# Bos taurus Ribulose-phosphate 3-epimerase (RPE) [A0AAA9RRX3]

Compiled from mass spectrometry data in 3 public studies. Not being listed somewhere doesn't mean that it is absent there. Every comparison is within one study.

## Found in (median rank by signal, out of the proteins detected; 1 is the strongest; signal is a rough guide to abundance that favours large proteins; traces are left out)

* submandibular gland  #830 of 3100 (1 study)
* rumen epithelium  #2000 of 3000 (1 study)
* kidney  #3100 of 5200 (1 study)